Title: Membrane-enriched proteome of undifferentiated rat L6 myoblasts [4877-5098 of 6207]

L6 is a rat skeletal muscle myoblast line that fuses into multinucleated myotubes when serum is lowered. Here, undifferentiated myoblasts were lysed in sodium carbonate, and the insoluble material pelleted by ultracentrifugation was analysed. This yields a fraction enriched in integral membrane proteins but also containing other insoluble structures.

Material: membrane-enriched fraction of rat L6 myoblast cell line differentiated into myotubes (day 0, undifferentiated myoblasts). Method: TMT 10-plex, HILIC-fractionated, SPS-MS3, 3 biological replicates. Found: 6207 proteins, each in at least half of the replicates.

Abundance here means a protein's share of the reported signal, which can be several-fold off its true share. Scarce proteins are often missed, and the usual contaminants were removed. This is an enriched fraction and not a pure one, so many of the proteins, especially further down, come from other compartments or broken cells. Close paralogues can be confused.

Tcp11l1 (Protein Tcp11l1) [A0A0G2K6F1]: 16 ppm; Dstyk (Dual serine/threonine and tyrosine protein kinase) [Q6XUX2]: 16 ppm; Tatdn1 (Protein Tatdn1) [M0R6T1]: 16 ppm; Cox18 (Protein Cox18) [D4A568]: 16 ppm; Prkd3 (Serine/threonine-protein kinase) [D4A229]: 16 ppm; Atrnl1 (Protein Atrnl1) [F1M3T8]: 16 ppm; Ssu72 (RNA polymerase II subunit A C-terminal domain phosphatase SSU72) [Q4KLK9]: 16 ppm; Lactb2 (Endoribonuclease LACTB2) [Q561R9]: 16 ppm; Pten (Phosphatidylinositol 3,4,5-trisphosphate 3-phosphatase and dual-specificity protein phosphatase PTEN) [O54857]: 16 ppm; Eipr1 (EARP and GARP complex-interacting protein 1) [Q5PPK9]: 16 ppm; RGD1311458 (Protein RGD1311458) [Q5I0D2]: 15 ppm; Snta1 (Protein Snta1) [B5DFL0]: 15 ppm; Slc25a36 (Protein Slc25a36l1) [D4ACN9]: 15 ppm; Ammecr1 (Protein Ammecr1) [D3ZBY1]: 15 ppm; Wrnip1 (ATPase WRNIP1) [Q8CG07]: 15 ppm; Mmp19 (Matrix metalloproteinase 19) [C0M4B0]: 15 ppm; Fip1l1 (Isoform of Q5U317, Pre-mRNA 3'-end-processing factor FIP1) [A0A0G2K376]: 15 ppm; Tmem143 (Protein Tmem143) [D3ZSD8]: 15 ppm.
Pdcd10 (Programmed cell death protein 10) [Q6NX65]: 15 ppm; Usp38 (Protein Usp38) [D3Z8K5]: 15 ppm; Fam120b (Protein Fam120b) [D4AE88]: 15 ppm; Tbc1d24 (Protein Tbc1d24) [A0A0G2K5B0]: 15 ppm; Timm10 (Mitochondrial import inner membrane translocase subunit Tim10) [P62074]: 15 ppm; A0A0G2JXG5 (Uncharacterized protein): 15 ppm; Psenen (Gamma-secretase subunit PEN-2) [Q6QI68]: 15 ppm; Pold2 (DNA polymerase delta subunit 2) [Q6AXY4]: 15 ppm; Trappc9 (Protein Trappc9) [E9PU02]: 15 ppm; Ids (Protein Ids) [F1LLW8]: 15 ppm; Bnip3 (BCL2/adenovirus E1B 19 kDa-interacting protein 3) [Q9ET45]: 15 ppm; Ap4m1 (AP-4 complex subunit mu-1) [Q2PWT8]: 15 ppm; Psph (Phosphoserine phosphatase) [Q5M819]: 15 ppm; Srpk3 (Protein Srpk3) [A0A0G2KAH6]: 15 ppm; Ubp1 (Protein Ubp1) [D4A030]: 15 ppm; Hspb6 (Heat shock protein beta-6) [P97541]: 15 ppm; Hint3 (Isoform of Q8K3P7, Histidine triad nucleotide-binding protein 3) [F1M9G8]: 15 ppm; Slc25a26 (Protein Slc25a26) [D4A6Y6]: 15 ppm.
C1qtnf5 (Complement C1q tumor necrosis factor-related protein 5) [Q5FVH0]: 15 ppm; Ccnyl1 (Protein Ccnyl1) [F1M4U0]: 15 ppm; Ctdp1 (Protein Ctdp1) [A0A0G2K0J7]: 15 ppm; Xpc (Protein Xpc) [D4A3D8]: 15 ppm; Dhrs3 (Dehydrogenase/reductase (SDR family) member 3) [Q3B7V0]: 15 ppm; Acss2 (Acyl-CoA synthetase short-chain family member 2 (Predicted)) [G3V9U0]: 15 ppm; Pgm2l1 (Protein Pgm2l1) [D3Z955]: 15 ppm; Mlycd (Malonyl-CoA decarboxylase, mitochondrial) [Q920F5]: 15 ppm; Atat1 (Alpha-tubulin N-acetyltransferase 1) [Q6MG11]: 15 ppm; Zkscan1 (Zinc finger protein with KRAB and SCAN domains 1) [Q4KLI1]: 15 ppm; St7l (Isoform of Q68FW3, Suppressor of tumorigenicity 7 protein-like) [A0A0G2K7G8]: 15 ppm; Dcp1b (Protein Dcp1b) [D3ZZJ7]: 15 ppm; Mcat (Protein Mcat) [D3ZPF2]: 15 ppm; Zfp91 (Protein Zfp91) [F1MAJ8]: 15 ppm; Npap60 (Isoform of O08587, Nuclear pore complex protein Nup50) [G3V7R1]: 15 ppm; Nenf (Neudesin) [Q6IUR5]: 15 ppm; Slc25a33 (LOC691431 protein) [B2RZ89]: 15 ppm; Rprd2 (Protein LOC100364568) [A0A0G2JTD1]: 15 ppm.
Atox1 (Copper transport protein ATOX1) [Q9WUC4]: 15 ppm; Wdr74 (Protein Wdr74) [B0BNI2]: 15 ppm; Siae (Isoform of P82450, Sialate O-acetylesterase) [A0A0A0MY22]: 15 ppm; Thbs3 (Protein Thbs3) [A0A0G2JZH3]: 15 ppm; Slc1a3 (Isoform of P24942, Amino acid transporter) [G3V846]: 15 ppm; Mlst8 (Isoform of Q9Z2K5, G protein beta subunit-like, isoform CRA_a) [G3V7F1]: 15 ppm; Flvcr1 (Protein Flvcr1) [M0RB11]: 15 ppm; Wwc3 (Protein Wwc3) [M0R8P6]: 15 ppm; Mtif3 (LOC684274 protein) [B0BNE9]: 15 ppm; Nup43 (LOC683983 protein) [B0BNB5]: 15 ppm; Ythdf2 (Protein Ythdf2) [E9PU11]: 15 ppm; Lypla2 (Acyl-protein thioesterase 2) [Q9QYL8]: 15 ppm; Angel2 (Angel homolog 2 (Drosophila) (Predicted), isoform CRA_a) [F1LT13]: 15 ppm; F13a1 (Isoform of O08619, Coagulation factor XIII A chain) [G3V811]: 15 ppm; Slc25a17 (Protein Slc25a17) [B2GUY8]: 15 ppm; Pmf1 (Protein Pmf1) [D3ZEH8]: 14 ppm; Bcl2l1 (Isoform of P53563, Bcl-2-like protein 1) [Q7TS62]: 14 ppm; Rnf14 (Protein Rnf14) [Q3ZAU6]: 14 ppm.
Tmem129 (Protein LOC688176) [B1WBR6]: 14 ppm; Fbxo4 (F-box only protein 4 (Predicted)) [D3ZIH4]: 14 ppm; Ndrg3 (Protein NDRG3) [Q6AYR2]: 14 ppm; Ranbp6 (Protein Ranbp6) [D4A634]: 14 ppm; Gmpr (Isoform of Q9Z244, GMP reductase) [F1LRV6]: 14 ppm; Tbc1d13 (Protein Tbc1d13) [D4AEG7]: 14 ppm; Abcd2 (ATP-binding cassette sub-family D member 2) [Q9QY44]: 14 ppm; Rnps1 (RNA-binding protein with serine-rich domain 1) [Q6AYK1]: 14 ppm; Tmem161b (Protein Tmem161b) [F1LX74]: 14 ppm; Slc7a7 (Y+L amino acid transporter 1) [Q9R0S5]: 14 ppm; Hist1h2ak (Histone H2A) [D3ZVK7]: 14 ppm, found in 2 of 3; Znf574 (Zinc finger protein 574) [Q504L7]: 14 ppm, found in 2 of 3; Mettl3 (Methyltransferase-like 3) [Q4V8G6]: 14 ppm; Syvn1 (Protein LOC100910831) [F7FG68]: 14 ppm; Ehbp1 (Protein Ehbp1) [F1LVX2]: 14 ppm; Mff (Isoform of Q4KM98, Mitochondrial fission factor) [A0A0G2KAL9]: 14 ppm; Wbscr16 (Protein Wbscr16) [D4AE90]: 14 ppm, found in 2 of 3; Pspc1 (Paraspeckle component 1) [Q4KLH4]: 14 ppm.
Ampd1 (AMP deaminase 1) [P10759]: 14 ppm; Nanp (N-acylneuraminate-9-phosphatase) [Q5M969]: 14 ppm; Pkp1 (Plakophilin 1 (Predicted)) [D3ZY51]: 14 ppm; Taf5l (Protein RGD1563991) [B1H284]: 14 ppm; Ajuba (LIM domain-containing protein ajuba) [Q5U2Z2]: 14 ppm; Cactin (Protein Cactin) [B2GUU0]: 14 ppm; Taf2 (Protein Taf2) [F1LNY6]: 14 ppm; Clip2 (Isoform of O55156, CAP-Gly domain-containing linker protein 2) [G3V949]: 14 ppm; Tango6 (Protein Tango6) [D4AAU1]: 14 ppm; Rexo2 (Oligoribonuclease, mitochondrial) [Q5U1X1]: 14 ppm; Trim41 (Protein Trim41) [F1LMK2]: 14 ppm; Hdac3 (Isoform of Q6P6W3, Histone deacetylase) [A0A0G2K1C8]: 14 ppm; Commd8 (COMM domain containing 8) [B0K015]: 14 ppm; Ppfibp2 (Isoform of A0A0G2K383, Protein Ppfibp2) [G3V9H6]: 14 ppm; Exosc3 (Protein Exosc3) [D3ZT51]: 14 ppm; Trim55 (Tripartite motif-containing protein 55) [Q5PQN5]: 14 ppm; Setd7 (Histone-lysine N-methyltransferase SETD7) [D4ADE5]: 14 ppm; Tfam (Transcription factor A, mitochondrial) [Q91ZW1]: 14 ppm.
LOC100911365 (Parkinson disease 7 domain containing 1 (Predicted), isoform CRA_a) [D3ZVI9]: 14 ppm; Cyth3 (Isoform of P97696, Cytohesin-3) [A0A0G2K9V4]: 14 ppm; Asnsd1 (Protein Asnsd1) [D3ZWR3]: 14 ppm; Trim27 (Protein Trim27) [B5DFI5]: 14 ppm; Clns1a (Isoform of Q04753, Chloride channel, nucleotide-sensitive, 1A) [Q6P9X1]: 14 ppm; Nus1 (Protein Nus1) [D3ZFM4]: 14 ppm; Wasf1 (Actin-binding protein WASF1) [Q5BJU7]: 14 ppm; Nr2f2 (COUP transcription factor 2) [O09018]: 14 ppm; Rrp9 (Protein Rrp9) [B0BND5]: 14 ppm; Dvl2 (Protein Dvl2) [D3ZB71]: 14 ppm; Mtpap (PAP associated domain containing 1 (Predicted)) [D3ZPN5]: 14 ppm; Alad (Delta-aminolevulinic acid dehydratase) [P06214]: 14 ppm; Mrpl55 (Mitochondrial ribosomal protein L55 (Predicted), isoform CRA_b) [D3ZF99]: 14 ppm; Ltbr (Lymphotoxin B receptor) [Q5U2S8]: 14 ppm; Csnk1d (Casein kinase I isoform delta) [Q06486]: 14 ppm; Carhsp1 (Calcium-regulated heat stable protein 1) [Q9WU49]: 14 ppm; Mrpl54 (Mitochondrial ribosomal protein L54 (Predicted)) [D3Z9K2]: 14 ppm; Dab2ip (Isoform of Q6P730, Disabled homolog 2-interacting protein) [A0A0G2JTF2]: 14 ppm.
Map1b (Microtubule-associated protein 1B) [P15205]: 14 ppm; Fnbp1 (Isoform of Q8R511, Formin-binding protein 1) [F1LZF2]: 14 ppm; Frmpd1 (Protein Frmpd1) [D3ZW88]: 14 ppm; Armcx3 (Isoform of Q5XID7, Armadillo repeat-containing X-linked protein 3) [A0A0G2KAU2]: 14 ppm; Mrpl13 (Mitochondrial ribosomal protein L13) [Q5XFW4]: 13 ppm; Ncaph2 (Isoform of Q4V8I2, Condensin-2 complex subunit H2) [A0A0G2K4H8]: 13 ppm; Cenpt (Centromere protein T) [Q561R1]: 13 ppm; Polr3e (Polymerase (RNA) III (DNA directed) polypeptide E (Predicted)) [D3ZP45]: 13 ppm; Ehmt1 (Protein Ehmt1) [A0A0G2K889]: 13 ppm; Wdr20 (Protein Wdr20) [A0A0G2K2B7]: 13 ppm; Pkd1 (Protein Pkd1) [F1MAD3]: 13 ppm; Naa30 (Protein Naa30) [D3ZWS6]: 13 ppm; Rpp30 (Protein Rpp30) [D3ZU51]: 13 ppm, found in 2 of 3; Aacs (Acetoacetyl-CoA synthetase) [Q9JMI1]: 13 ppm; Spire1 (Protein Spire1) [D3ZEX7]: 13 ppm; Otud6b (Protein Otud6b) [D3ZGY2]: 13 ppm; Dmac2l (ATP synthase subunit s, mitochondrial) [Q5XIM4]: 13 ppm; Kif16b (Kinesin-like protein) [D3ZFN9]: 13 ppm.
Ppp2r3a (Protein Ppp2r3a) [D3ZLD7]: 13 ppm; Crbn (Protein cereblon) [Q56AP7]: 13 ppm; Diablo (Diablo homolog (Drosophila)) [Q5RK17]: 13 ppm; Hirip3 (Protein Hirip3) [E9PSX7]: 13 ppm, found in 2 of 3; Trappc6b (Protein Trappc6b) [D3ZES2]: 13 ppm; RGD1311756 (Protein RGD1311756) [D4A9W3]: 13 ppm; Ppp2r2d (Isoform of P56932, Serine/threonine-protein phosphatase 2A 55 kDa regulatory subunit B) [A0A0G2JSQ0]: 13 ppm; Rassf1 (Protein Rassf1) [Q5FAQ9]: 13 ppm; Rtkn (Rhotekin) [Q6V7V2]: 13 ppm; Abcg3l1 (ATP-binding cassette, sub-family G (WHITE), member 3-like 1) [Q4KM08]: 13 ppm; Traf6 (TNF receptor-associated factor 6) [B5DF45]: 13 ppm; Drosha (Protein Drosha) [E9PTR3]: 13 ppm; Gstm5 (Glutathione S-transferase Mu 5) [Q9Z1B2]: 13 ppm; Ppil4 (Protein Ppil4) [D4AEG3]: 13 ppm; Vps13d (Protein Vps13d) [D3ZKC6]: 13 ppm; Srd5a3 (Polyprenal reductase) [Q5RJM1]: 13 ppm; Dnajc2 (Isoform of Q7TQ20, DnaJ (Hsp40) homolog, subfamily C, member 2) [A0A0G2JSM0]: 13 ppm; Laptm4a (Lysosomal-associated transmembrane protein 4A) [Q6P501]: 13 ppm.
Mettl26 (Methyltransferase-like 26) [Q497C3]: 13 ppm; Acbd6 (Acyl-CoA-binding domain-containing protein 6) [Q5RJK8]: 13 ppm; Ptbp2 (Polypyrimidine tract-binding protein 2) [Q66H20]: 13 ppm; Nol10 (Nucleolar protein 10) [Q66H99]: 13 ppm; Dhx16 (DEAD/H (Asp-Glu-Ala-Asp/His) box polypeptide 16) [Q6MG13]: 13 ppm; Leo1 (RNA polymerase-associated protein LEO1) [Q641X2]: 13 ppm; Tk1 (Isoform of P27158, Thymidine kinase) [M0RCX2]: 13 ppm; Fbxo21 (Protein Fbxo21) [F1M5Q6]: 13 ppm; Igf2bp1 (Insulin-like growth factor 2 mRNA-binding protein 1) [Q8CGX0]: 13 ppm; Txndc11 (Protein Txndc11) [B2RYB1]: 13 ppm; Kbtbd2 (Kelch repeat and BTB (POZ) domain containing 2 (Predicted), isoform CRA_a) [D3ZVS6]: 13 ppm; Ccnk (Ccnk protein) [A1L1L5]: 13 ppm; Pdcl (Phosducin-like protein) [Q63737]: 13 ppm; Camsap1 (Calmodulin-regulated spectrin-associated protein 1) [D3Z8E6]: 13 ppm; Add3 (Gamma-adducin) [Q62847]: 13 ppm; St3gal3 (Isoform of Q02734, CMP-N-acetylneuraminate-beta-1,4-galactoside alpha-2,3-sialyltransferase) [F1LM32]: 13 ppm; Mustn1 (Isoform of Q80XX4, Musculoskeletal embryonic nuclear protein 1) [B0BMU8]: 13 ppm; Tlr4 (Isoform of Q9QX05, Toll-like receptor 4) [G3V7D8]: 13 ppm.
Nfe2l1 (Protein Nfe2l1) [D4A349]: 13 ppm; Pcmtd1 (Protein Pcmtd1) [D4A629]: 13 ppm; Dicer1 (Protein Dicer1) [E9PU15]: 13 ppm; Rufy3 (Isoform of Q5FVJ0, Protein RUFY3) [A0A0G2K6A9]: 13 ppm; Otulin (LOC64038 protein) [B0BMY6]: 13 ppm; RGD1302996 (Isoform of Q6MG12, Protein RGD1302996) [G3V628]: 13 ppm; Marchf7 (E3 ubiquitin-protein ligase MARCHF7) [Q5XI50]: 13 ppm; Pomp (Proteasome maturation protein) [A5HKJ3]: 13 ppm, found in 2 of 3; Adamts12 (Protein Adamts12) [D3ZTJ3]: 13 ppm; Csrp3 (Isoform of P50463, Cysteine and glycine-rich protein 3) [G3V7U0]: 13 ppm; Actc1 (Actin, alpha cardiac muscle 1) [P68035]: 13 ppm; Rnf167 (E3 ubiquitin-protein ligase RNF167) [Q5XIL0]: 13 ppm; Cys1 (Protein Cys1) [D3ZCZ3]: 13 ppm; Mettl14 (Protein Mettl14) [B2RYI4]: 13 ppm; Trmt1l (tRNA (guanine(27)-N(2))-dimethyltransferase) [Q496Z9]: 13 ppm; Araf (Serine/threonine-protein kinase A-Raf) [P14056]: 13 ppm; Prorsd1 (Protein Prorsd1) [B2RZA5]: 13 ppm, found in 2 of 3; Fam98c (Protein Fam98c) [F1LQ27]: 13 ppm.
Pdpr (Protein Pdpr) [D3ZXA6]: 13 ppm; Cox20 (Protein Cox20) [D3ZYU4]: 13 ppm; Dlgap5 (Dlgap5 protein) [B1WC75]: 13 ppm; Dbr1 (Debranching enzyme homolog 1 (S. cerevisiae)) [B2RYJ2]: 13 ppm; Reep1 (Receptor expression-enhancing protein) [D4A193]: 13 ppm; Plekha2 (Protein Plekha2) [F1LXA9]: 13 ppm; Ecm1 (Extracellular matrix protein 1) [Q62894]: 13 ppm; Slc2a8 (Solute carrier family 2, facilitated glucose transporter member 8) [Q9JJZ1]: 13 ppm; Micu3 (Calcium uptake protein 3, mitochondrial) [A0A8I6A2H6]: 13 ppm; Smg6 (Protein Smg6) [D4A589]: 13 ppm; Mrps26 (Small ribosomal subunit protein mS26) [Q9EPJ3]: 13 ppm; Armc1 (Armadillo repeat-containing protein 1) [B0BN83]: 12 ppm; Arl6ip4 (ADP-ribosylation factor-like protein 6-interacting protein 4) [Q4V8I5]: 12 ppm; Def6 (Protein Def6) [D3ZCK4]: 12 ppm; Aagab (Alpha- and gamma-adaptin-binding protein p34) [Q9R0Z7]: 12 ppm; Smg9 (Nonsense-mediated mRNA decay factor SMG9) [Q5PQS6]: 12 ppm; Dnajc18 (DnaJ heat shock protein family (Hsp40) member C18) [Q0H8V1]: 12 ppm; Phka2 (Protein Phka2) [F1M1C9]: 12 ppm.
Uck2 (Isoform of Q9QYG8, Uridine kinase) [A0A0G2JX05]: 12 ppm; Fbln1 (Fibulin-1) [D3ZQ25]: 12 ppm; Twf2 (Protein Twf2) [B0BMY7]: 12 ppm; Rnf113a1 (Protein Rnf113a) [Q5PPN1]: 12 ppm; Chd9 (Protein Chd9) [A0A0G2JXQ2]: 12 ppm; March8 (Membrane-associated ring finger (C3HC4) 8 (Predicted)) [D3ZG81]: 12 ppm.